Title: Uncharacterized protein (CHLRE_06g272850v5), Chlamydomonas reinhardtii

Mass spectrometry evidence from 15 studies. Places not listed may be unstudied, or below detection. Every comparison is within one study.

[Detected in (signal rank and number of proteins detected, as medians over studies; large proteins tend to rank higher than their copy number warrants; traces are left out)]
• cultured cells [no. 380 of 2600 (12 studies, middle half 310 to 440)]

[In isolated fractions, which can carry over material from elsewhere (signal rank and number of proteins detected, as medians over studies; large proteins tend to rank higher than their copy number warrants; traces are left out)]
• cultured cells, membranes [no. 87 of 1800 (1 study)]
• cultured cells, thylakoids [no. 300 of 2200 (1 study)]

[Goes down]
• very low CO2 (24 h) vs high CO2, in wild type [Chlamydomonas reinhardtii CC-4349 cells grown photoautotrophically]: 1.7-fold (n=6)

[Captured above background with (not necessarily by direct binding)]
• uL5c-HA pull-down vs untagged control, both at 25 °C [anti-HA pull-downs of plastid ribosomes (uL5c-HA) from Chlamydomonas reinhardtii CC-1690 cells vs anti-HA pull-downs from Chlamydomonas reinhardtii CC-1690 cells without HA-tagged protein]: 22-fold (n=3)
• uL5c-HA pull-down vs untagged control, both after 180 min at 40 °C [anti-HA pull-downs of plastid ribosomes (uL5c-HA) from Chlamydomonas reinhardtii CC-1690 cells vs anti-HA pull-downs from Chlamydomonas reinhardtii CC-1690 cells without HA-tagged protein]: 16-fold (n=3)